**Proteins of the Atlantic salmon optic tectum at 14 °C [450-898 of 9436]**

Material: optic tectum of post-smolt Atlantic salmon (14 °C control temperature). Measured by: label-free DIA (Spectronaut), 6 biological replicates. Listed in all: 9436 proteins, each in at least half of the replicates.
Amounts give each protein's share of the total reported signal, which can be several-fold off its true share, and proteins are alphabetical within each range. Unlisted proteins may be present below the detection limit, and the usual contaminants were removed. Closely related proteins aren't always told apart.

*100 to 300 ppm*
Gene	Name
A9A1A	4-trimethylaminobutyraldehyde dehydrogenase
AATM	Aspartate aminotransferase
abhd11	Alpha/beta hydrolase domain-containing protein 11
acadm	Medium-chain specific acyl-CoA dehydrogenase, mitochondrial
acot7	Cytosolic acyl coenzyme A thioester hydrolase
actb	Actin, cytoplasmic 1
add2	Beta-adducin isoform X1
addb	Beta-adducin isoform X1
AHSA1	Activator of 90 kDa heat shock protein ATPase homolog 1
aifm1	Apoptosis-inducing factor 1, mitochondrial isoform X1
alb1	Albumin 1
ALDH2	Aldehyde dehydrogenase, mitochondrial
ALDR	Aldose reductase
ANXA5	Annexin
anxa6	Annexin
ap2m1	AP-2 complex subunit mu-1 isoform X1
apex1	DNA-(apurinic or apyrimidinic site) endonuclease
APOA1	Apolipoprotein A-I
arnt2	Aryl hydrocarbon receptor nuclear translocator 2 isoform X1
ARP5L	Actin-related protein 2/3 complex subunit 5
ARPC4	Actin-related protein 2/3 complex subunit 4
atp6v1d	V-type proton ATPase subunit D
BCAT1	Branched-chain-amino-acid aminotransferase
bckdha	2-oxoisovalerate dehydrogenase subunit alpha
brp44	Mitochondrial pyruvate carrier
bsg	Basigin isoform X1
C1QBP	Complement component 1 Q subcomponent-binding protein, mitochondrial
CAHZ	Carbonic anhydrase
capza2	F-actin-capping protein subunit alpha
CC50A	Cell cycle control protein
cct7	T-complex protein 1 subunit eta
CD59	CD59 glycoprotein
CHCH3	Coiled-coil-helix-coiled-coil-helix domain-containing protein 3, mitochondrial
chkb	Choline/ethanolamine kinase
ckb	creatine kinase
copa	Coatomer subunit alpha
cp	Ceruloplasmin
CRIP2	Cysteine-rich protein 2
ctbp1	C-terminal-binding protein 1 isoform X1
CX6C2	Cytochrome c oxidase subunit 6C
decr1	2,4-dienoyl-CoA reductase, mitochondrial
dnm1l	Dynamin-1-like protein isoform X1
dync1h1	Cytoplasmic dynein 1 heavy chain 1 isoform X2
EF1G	Elongation factor 1-gamma
EFHD1	EF-hand domain-containing protein 1
EFHD2	EF-hand domain-containing protein D2
fbxl16	F-box/LRR-repeat protein 16
fsd1	Fibronectin type III and SPRY domain-containing protein 1 isoform X1
g6pd	Glucose-6-phosphate 1-dehydrogenase
gad1	Glutamate decarboxylase 1
gars	Glycine--tRNA ligase
GCDH	Glutaryl-CoA dehydrogenase, mitochondrial
glrx	Glutaredoxin-1 isoform X1
glrx3	Glutaredoxin-3
GRAN	Grancalcin
H2A	Histone H2A
HEBP2	Heme-binding protein 2
hmgb1	High mobility group protein B1 isoform X1
HMGB3	High mobility group protein B3
hprt1	Hypoxanthine phosphoribosyltransferase
hsdl2	Hydroxysteroid dehydrogenase-like protein 2 isoform X1
immt	MICOS complex subunit MIC60
IPYR	inorganic diphosphatase
IREB1	Cytoplasmic aconitate hydratase
ITM2A	Integral membrane protein 2
LEG	Galectin
LOC100136416	carnitine O-palmitoyltransferase
LOC100136520	Synapsin-2 isoform X1
LOC100136573	Apolipoprotein A-I isoform X1
LOC100195912	Elongation factor 1-delta
LOC100196502	Cytoplasmic FMR1-interacting protein
LOC100286620	DmX-like protein 2
LOC100380652	Peptidase inhibitor 16
LOC100380675	Neural cell adhesion molecule L1-like protein isoform X1
LOC100380727	Transketolase-like protein 2
LOC100380730	UDP-N-acetylglucosamine--peptide N-acetylglucosaminyltransferase 110 kDa subunit
LOC100380864	KH domain-containing, RNA-binding, signal transduction-associated protein 1 isoform X1
LOC106560745	Mannose-6-phosphate isomerase
LOC106560820	Membrane-bound transcription factor site-1 protease-like isoform X1
LOC106560843	Guanine nucleotide-binding protein G(O) subunit alpha isoform X2
LOC106560914	Septin
LOC106560919	Protein NDRG4-like isoform X1
LOC106561079	40S ribosomal protein S13
LOC106561094	creatine kinase
LOC106561410	Tubulin alpha chain
LOC106561671	Phosphate carrier protein, mitochondrial
LOC106561786	Guanine nucleotide-binding protein subunit beta-5
LOC106561854	60S ribosomal protein L4-B isoform X1
LOC106561960	Rho GTPase-activating protein 1-like
LOC106562120	Cytochrome c oxidase subunit 5A, mitochondrial
LOC106562242	Purine nucleoside phosphorylase
LOC106562310	AP-2 complex subunit alpha
LOC106562504	proton-translocating NAD(P)(+) transhydrogenase
LOC106562710	Very-long-chain 3-oxoacyl-CoA reductase-B-like
LOC106562910	Endothelin-converting enzyme 2-like isoform X1
LOC106562968	Microtubule-associated protein 1B-like
LOC106563153	Calcium-transporting ATPase
LOC106563231	Gelsolin
LOC106563285	Ras-related protein Rab-14
LOC106563330	Neurofilament light polypeptide-like
LOC106563498	Pyruvate carboxylase
LOC106563679	Wiskott-Aldrich syndrome protein family member
LOC106563938	Serine/arginine-rich splicing factor 1B-like
LOC106564698	AP2-associated protein kinase 1-like isoform X1
LOC106564733	hexokinase
LOC106565001	Spectrin beta chain
LOC106565020	Guanine nucleotide-binding protein G(Z) subunit alpha-like
LOC106565109	ADP-ribosylation factor-like protein 8A
LOC106565155	Transketolase-like
LOC106565361	phosphopyruvate hydratase
LOC106565619	Cell division control protein 42 homolog
LOC106565658	Serine/arginine-rich splicing factor 3 isoform X2
LOC106566148	Neurofilament medium polypeptide-like
LOC106566233	Calcium-transporting ATPase
LOC106566372	glutathione transferase
LOC106566440	peptidylprolyl isomerase
LOC106566461	Neurofilament light polypeptide-like
LOC106566752	Transporter
LOC106566777	cAMP-dependent protein kinase type II-alpha regulatory subunit-like isoform X1
LOC106566792	Protein bassoon-like isoform X1
LOC106566800	Microtubule-associated protein RP/EB family member 1-like
LOC106566972	Keratin, type I cytoskeletal 18-like isoform X1
LOC106567028	Neural cell adhesion molecule L1-like isoform X1
LOC106567091	Tubulin alpha chain
LOC106567106	Rab GDP dissociation inhibitor
LOC106567295	Protein kinase C and casein kinase substrate in neurons protein 1-like
LOC106567588	DNA-(apurinic or apyrimidinic site) lyase
LOC106567830	Tubulin polymerization-promoting protein family member 3-like
LOC106567833	Platelet-activating factor acetylhydrolase IB subunit beta-like isoform X1
LOC106567919	Purkinje cell protein 4-like isoform X1
LOC106567950	Microtubule-associated protein 6 homolog isoform X1
LOC106567969	Clathrin heavy chain
LOC106568058	Nucleolysin TIA-1 isoform p40-like isoform X3
LOC106568155	proton-translocating NAD(P)(+) transhydrogenase
LOC106568347	Heterogeneous nuclear ribonucleoprotein K
LOC106568455	Alpha-adducin-like isoform X1
LOC106568716	Microtubule-associated protein 1B-like
LOC106568816	Septin
LOC106568826	La-related protein 4B-like isoform X1
LOC106568867	Protein phosphatase 1 regulatory subunit 7
LOC106568905	Glycogen debranching enzyme
LOC106568946	Ras-related protein Rab-3
LOC106569142	oxoglutarate dehydrogenase (succinyl-transferring)
LOC106569146	cAMP-dependent protein kinase
LOC106569204	Microtubule-associated protein
LOC106569240	calcium/calmodulin-dependent protein kinase
LOC106569416	dynamin GTPase
LOC106569503	Anion exchange protein
LOC106569747	Transcription factor BTF3
LOC106569973	Poliovirus receptor-like isoform X1
LOC106570151	Zona pellucida sperm-binding protein 4-like
LOC106570163	Vesicle-associated membrane protein 2-like
LOC106570185	Synaptic vesicle glycoprotein 2A-like
LOC106570219	KH domain-containing, RNA-binding, signal transduction-associated protein 3-like isoform X1
LOC106570470	Calcium-binding mitochondrial carrier protein Aralar2-like
LOC106571012	Titin-like
LOC106571041	Dihydrolipoyllysine-residue succinyltransferase component of 2-oxoglutarate dehydrogenase complex, mitochondrial
LOC106571543	Hydroxymethylglutaryl-CoA synthase
LOC106571564	Tropomyosin beta chain isoform X2
LOC106571649	Syntaxin-binding protein 6-like isoform X1
LOC106571672	Eukaryotic translation initiation factor 2 subunit 1
LOC106571908	Transporter
LOC106571940	Prostaglandin E synthase 3-like isoform X1
LOC106572081	Protein NDRG3-like isoform X1
LOC106572118	NSFL1 cofactor p47
LOC106572123	WD repeat-containing protein 7-like
LOC106572157	WD repeat-containing protein 7-like
LOC106572562	45 kDa calcium-binding protein
LOC106572756	Keratin, type I cytoskeletal 18
LOC106572961	Ubiquitin-like modifier-activating enzyme 1
LOC106573069	L-lactate dehydrogenase
LOC106573305	Ubiquitin-conjugating enzyme E2 N
LOC106573361	GTPase HRas-like
LOC106573573	Ras-related protein Rab-11B-like
LOC106573845	Aspartyl aminopeptidase
LOC106574143	Guanine nucleotide-binding protein subunit beta-4
LOC106574241	Desmin-like
LOC106574311	Pyridoxal kinase
LOC106574403	Neuronal membrane glycoprotein M6-b-like isoform X1
LOC106574437	Glycerol-3-phosphate dehydrogenase
LOC106574468	Propionyl-CoA carboxylase beta chain, mitochondrial-like
LOC106574851	Microtubule-associated protein
LOC106575215	glutaminase
LOC106575324	Radixin-like isoform X1
LOC106575390	Guanine nucleotide-binding protein subunit alpha-11-like isoform X1
LOC106575510	Calcium-binding protein 39-like
LOC106575524	Poly(RC)-binding protein 3-like isoform X1
LOC106575630	Arp2/3 complex 34 kDa subunit
LOC106575725	NADH-ubiquinone oxidoreductase 75 kDa subunit, mitochondrial
LOC106576081	Glycylpeptide N-tetradecanoyltransferase
LOC106576319	NADH-cytochrome b5 reductase
LOC106576970	Elongation factor 1-alpha
LOC106577222	Ankyrin-3-like
LOC106577312	Galectin
LOC106577507	calcium/calmodulin-dependent protein kinase
LOC106577561	Cell adhesion molecule 4-like isoform X1
LOC106577574	Coronin
LOC106577644	Mitochondrial fission 1 protein
LOC106577684	RNA-binding protein 4B-like
LOC106577969	Purkinje cell protein 4-like protein 1
LOC106578447	NADH dehydrogenase [ubiquinone] 1 beta subcomplex subunit 4
LOC106578694	Myosin regulatory light chain 2, smooth muscle isoform
LOC106578751	Platelet-activating factor acetylhydrolase IB subunit gamma-like isoform X1
LOC106578818	Uncharacterized protein LOC106578818 isoform X1
LOC106579096	26S protease regulatory subunit 8
LOC106579446	H(+)-transporting two-sector ATPase
LOC106579642	Gamma-soluble NSF attachment protein-like isoform X1
LOC106579831	Drebrin-like protein isoform X1
LOC106579976	Golgi-associated plant pathogenesis-related protein 1-like isoform X1
LOC106580423	Clathrin heavy chain
LOC106580436	Septin
LOC106580645	Probable glutamate receptor
LOC106580748	RNA-binding protein Nova-1-like isoform X1
LOC106580806	Limbic system-associated membrane protein-like isoform X1
LOC106581816	Uncharacterized protein C7orf57 homolog isoform X1
LOC106582286	Microtubule-associated protein
LOC106582376	Isocitrate dehydrogenase
LOC106582467	Cytochrome c
LOC106582488	ES1 protein homolog, mitochondrial-like
LOC106582677	Electron transfer flavoprotein subunit beta
LOC106582708	Synaptotagmin
LOC106582844	Band 4.1-like protein 1 isoform X1
LOC106582927	Dolichyl-diphosphooligosaccharide--protein glycosyltransferase subunit 1
LOC106582975	60S ribosomal protein L22-like isoform X1
LOC106583055	AMP deaminase
LOC106583425	Ubiquitin carboxyl-terminal hydrolase
LOC106583499	Calcium-transporting ATPase
LOC106583506	Neurofascin-like isoform X1
LOC106584059	Non-specific lipid-transfer protein-like isoform X1
LOC106584215	Proteasome subunit beta
LOC106584661	Sorting and assembly machinery component 50 homolog A isoform X1
LOC106584782	Mitochondrial glutamate carrier 1-like
LOC106584895	Histone H2A
LOC106584919	Neurofilament medium polypeptide-like
LOC106584973	AP complex subunit beta
LOC106584979	V-type proton ATPase subunit a
LOC106585045	Uncharacterized protein
LOC106585124	Serine/threonine-protein phosphatase
LOC106585259	Ankyrin-1-like isoform X2
LOC106585487	Cytochrome c oxidase subunit
LOC106585546	Synapsin-1-like isoform X1
LOC106585555	Glial fibrillary acidic protein-like
LOC106585612	Phytanoyl-CoA hydroxylase-interacting protein-like isoform X1
LOC106586693	Tetraspanin
LOC106586750	Malic enzyme
LOC106587011	Myosin-10 isoform X1
LOC106587217	Neuroplastin-like isoform X1
LOC106587673	Unconventional myosin-Va-like
LOC106588090	Rho GDP-dissociation inhibitor 1-like
LOC106588439	Solute carrier family 2, facilitated glucose transporter member 1-like isoform X1
LOC106589173	40S ribosomal protein S15a
LOC106589258	ATP-citrate synthase
LOC106589429	calcium/calmodulin-dependent protein kinase
LOC106589465	
LOC106589612	Fatty acid synthase
LOC106589748	Gamma-adducin-like
LOC106589825	hexokinase
LOC106589908	Annexin
LOC106590026	Ras-related protein Rab-18-like
LOC106590138	Tyrosine-protein kinase
LOC106590529	Lipocalin-like
LOC106591149	Cullin-associated NEDD8-dissociated protein 1-like
LOC106591200	Cullin-associated NEDD8-dissociated protein 1
LOC106591438	14-3-3 protein beta/alpha-A-like
LOC106591659	NADH dehydrogenase [ubiquinone] 1 beta subcomplex subunit 7
LOC106591812	Galectin
LOC106592070	Dihydropyrimidinase-related protein 2-like
LOC106592521	Electrogenic sodium bicarbonate cotransporter 1-like
LOC106592593	Dynamin-2-like
LOC106592786	26S proteasome non-ATPase regulatory subunit 13
LOC106593115	Fascin-like
LOC106594358	Dihydropyrimidinase-related protein 1-like
LOC106595495	Complement C3
LOC106595599	Proteasome subunit alpha type
LOC106595987	V-type proton ATPase subunit H-like
LOC106596026	V-type proton ATPase subunit H-like
LOC106596253	Enoyl-CoA delta isomerase 1, mitochondrial-like isoform X1
LOC106596619	Gamma-soluble NSF attachment protein-like
LOC106596732	Band 4.1-like protein 3
LOC106597108	Up-regulated during skeletal muscle growth protein 5-like
LOC106599272	Microtubule-associated protein
LOC106599847	Cyclin-dependent-like kinase 5
LOC106600434	Ubiquitin carboxyl-terminal hydrolase
LOC106600551	non-specific serine/threonine protein kinase
LOC106600714	Mitogen-activated protein kinase
LOC106600981	LIM and SH3 domain protein 1
LOC106600993	Synaptic vesicle membrane protein VAT-1 homolog
LOC106601199	Myosin-10-like isoform X1
LOC106601350	phenylalanine--tRNA ligase
LOC106601552	Branched-chain-amino-acid aminotransferase
LOC106601733	Cytochrome b-c1 complex subunit 2, mitochondrial-like
LOC106601783	Gephyrin-like
LOC106601877	Elongation factor Tu
LOC106602380	Neuronal membrane glycoprotein M6-a isoform X1
LOC106602580	NADH dehydrogenase [ubiquinone] iron-sulfur protein 8, mitochondrial
LOC106603034	Serine/threonine-protein phosphatase
LOC106603161	4F2 cell-surface antigen heavy chain-like
LOC106603358	Tubulin polymerization-promoting protein family member 3-like
LOC106603483	Drebrin-like isoform X1
LOC106603640	Neural cell adhesion molecule 1-like isoform X1
LOC106603953	Carbonic anhydrase
LOC106604030	Serine/threonine-protein kinase DCLK1-like
LOC106604445	Septin
LOC106605045	Clathrin coat assembly protein AP180-like isoform X1
LOC106605320	Brevican core protein-like isoform X1
LOC106605576	Ras-related protein ORAB-1-like
LOC106605789	NADH dehydrogenase [ubiquinone] flavoprotein 1, mitochondrial
LOC106605865	[tau protein] kinase
LOC106606198	cAMP-dependent protein kinase type I-alpha regulatory subunit-like isoform X1
LOC106606358	BTB/POZ domain-containing protein 17-like isoform X1
LOC106606490	Heat shock 70 kDa protein 12A-like isoform X1
LOC106606853	calcium/calmodulin-dependent protein kinase
LOC106607032	40S ribosomal protein SA
LOC106607459	Microtubule-associated protein
LOC106607688	Cytochrome c oxidase subunit 7A2, mitochondrial
LOC106607719	Phytanoyl-CoA hydroxylase-interacting protein-like isoform X1
LOC106608059	Spectrin beta chain
LOC106608112	Alpha-1-antitrypsin homolog
LOC106608136	Heat shock protein HSP 90-alpha-like
LOC106608583	Ras-related protein Rab-1B
LOC106608854	GMP reductase
LOC106608917	Calcium-transporting ATPase
LOC106608986	Protein NDRG2
LOC106609207	Nicotinamide phosphoribosyltransferase
LOC106609228	Adenosylhomocysteinase
LOC106609764	Nucleosome assembly protein 1-like 1-A isoform X1
LOC106609905	Calcium-transporting ATPase
LOC106609934	Catenin alpha-2-like
LOC106609984	Cytochrome b-c1 complex subunit 2, mitochondrial-like
LOC106610060	Teneurin-3 isoform X1
LOC106610326	Purine nucleoside phosphorylase
LOC106610570	Dihydropyrimidinase-related protein 1-like
LOC106610995	Heat shock 70 kDa protein 4L-like isoform X1
LOC106611263	Gephyrin-like isoform X1
LOC106611283	Cysteine-rich protein 2-like
LOC106611334	enoyl-CoA hydratase
LOC106611643	Annexin
LOC106611772	histidine--tRNA ligase
LOC106612194	Myelin proteolipid protein-like isoform X1
LOC106612535	Alpha-2-macroglobulin-like isoform X1
LOC106612603	Alpha-actinin-4 isoform X1
LOC106612607	Heterogeneous nuclear ribonucleoprotein L-like isoform X1
LOC106612693	Echinoderm microtubule-associated protein-like 2 isoform X1
LOC106612786	Glyoxalase domain-containing protein 4-like
LOC106612827	T-complex protein 1 subunit zeta
LOC106613594	Dihydrolipoamide acetyltransferase component of pyruvate dehydrogenase complex
LOC106613934	Methylcrotonoyl-CoA carboxylase subunit alpha, mitochondrial-like
lrpprc	Leucine-rich PPR motif-containing protein, mitochondrial
map1lc3a	Microtubule-associated protein 1 light chain 3 alpha
mapk1	Mitogen-activated protein kinase
MCCC2	methylcrotonoyl-CoA carboxylase
me2	Malic enzyme
MGLL	Monoglyceride lipase
MP2K2	Dual specificity mitogen-activated protein kinase kinase 2
mt-atp8	ATP synthase F(0) complex subunit 8
MTCH2	Mitochondrial carrier homolog 2
MYEF2	Myelin expression factor 2
MYL6	Myosin light polypeptide 6
NDUA4	Cytochrome c oxidase subunit NDUFA4-like
NDUA6	NADH dehydrogenase [ubiquinone] 1 alpha subcomplex subunit 6
NDUA8	NADH dehydrogenase [ubiquinone] 1 alpha subcomplex subunit 8
NDUAB	NADH dehydrogenase [ubiquinone] 1 alpha subcomplex subunit 11
NDUAD	NADH dehydrogenase [ubiquinone] 1 alpha subcomplex subunit 13
NDUB6	NADH dehydrogenase [ubiquinone] 1 beta subcomplex subunit 6
NDUBB	NADH dehydrogenase [ubiquinone] 1 beta subcomplex subunit 11, mitochondrial
NDUC2	NADH dehydrogenase [ubiquinone] 1 subunit C2
ndufa7	NADH dehydrogenase [ubiquinone] 1 alpha subcomplex subunit 7
ndufb9	NADH dehydrogenase [ubiquinone] 1 beta subcomplex subunit 9
ndufs2	NADH dehydrogenase [ubiquinone] iron-sulfur protein 2, mitochondrial
ndufs4	NADH dehydrogenase [ubiquinone] iron-sulfur protein 4, mitochondrial
NDUS7	NADH dehydrogenase [ubiquinone] iron-sulfur protein 7, mitochondrial
necp1	Adaptin ear-binding coat-associated protein 1 isoform X1
nefl	Neurofilament light polypeptide isoform X1
nfasc	Neurofascin isoform X1
NFM	Neurofilament medium polypeptide
NT5D1	5-nucleotidase domain-containing protein 1
p4hb	Protein disulfide-isomerase
P84408	Histone H1
pafah1b1-1	Lissencephaly-1 homolog A
pafah1b1-2	Lissencephaly-1 homolog B
park7	protein deglycase
pdhx	Dihydrolipoamide acetyltransferase component of pyruvate dehydrogenase complex
plxna1	Plexin-A1 isoform X1
PRAF3	PRA1 family protein
PRDX3	Thioredoxin-dependent peroxide reductase, mitochondrial
PRS10	26S protease regulatory subunit S10B
prs6a	26S protease regulatory subunit 6A isoform X1
PRS6B	26S protease regulatory subunit 6B
PSA1	Proteasome subunit alpha type
PSB2	Proteasome subunit beta
PSB6	Proteasome subunit beta
PSD3	26S proteasome non-ATPase regulatory subunit 3
PSDE	26S proteasome non-ATPase regulatory subunit 14
psma1	Proteasome subunit alpha type
psmc1	26S protease regulatory subunit 4
psmc2	26S protease regulatory subunit 7
psmd1	26S proteasome non-ATPase regulatory subunit 1
psmf1	Proteasome inhibitor PI31 subunit
pura	Transcriptional activator protein Pur-alpha
QCR10	Cytochrome b-c1 complex subunit 10
QCR7	Cytochrome b-c1 complex subunit 7
QCR8	Cytochrome b-c1 complex subunit 8
QCR9	Complex III subunit 9
RABP1	Cellular retinoic acid-binding protein 1
RAC1	Ras-related C3 botulinum toxin substrate 1
rask	GTPase KRas isoform X1
RBM4B	RNA-binding protein 4B
REEP5	Receptor expression-enhancing protein
RHOC	Rho-related GTP-binding protein RhoC
RL10	60S ribosomal protein L10
RLA0	60S acidic ribosomal protein P0
ROA0	Heterogeneous nuclear ribonucleoprotein A0
rpl12	60S ribosomal protein L12
rps16	40S ribosomal protein S16
RPS18	40S ribosomal protein S18
rps25	40S ribosomal protein S25
rpsa	Small ribosomal subunit protein uS2
rtn10	Reticulon
SAM50	Sorting and assembly machinery component 50 homolog
samhd1	Deoxynucleoside triphosphate triphosphohydrolase SAMHD1
SC6A6	Transporter
sdha	Succinate dehydrogenase [ubiquinone] flavoprotein subunit, mitochondrial
sh3glb2	Endophilin-B2 isoform X1
shmt2	Serine hydroxymethyltransferase
slc1a2	Amino acid transporter
SMD3	Small nuclear ribonucleoprotein Sm D3
snx12	Sorting nexin-12 isoform X1
srm	Spermidine synthase
SSDH	Succinate-semialdehyde dehydrogenase
SYAC	Alanine--tRNA ligase
SYDC	Aspartate--tRNA ligase, cytoplasmic
SYFB	Phenylalanine--tRNA ligase beta subunit
SYUB	Beta-synuclein
TAU	Microtubule-associated protein
TBA	Tubulin alpha chain
tcp11l1	T-complex protein 11-like protein 1 isoform X1
TCPD	T-complex protein 1 subunit delta
TCPE	T-complex protein 1 subunit epsilon
TKT	Transketolase
TMOD3	Tropomodulin-3
tollip	Toll-interacting protein
tomm70a	Mitochondrial import receptor subunit TOM70
TXD17	Thioredoxin domain-containing protein 17
UB2L3	Ubiquitin-conjugating enzyme E2 L3
ubim	Ubiquitin-like protein FUBI isoform X1
ugpa	UTP--glucose-1-phosphate uridylyltransferase
vps35	Vacuolar protein sorting-associated protein 35
XPP1	Xaa-Pro aminopeptidase 1
yjefn3	YjeF N-terminal domain-containing protein 3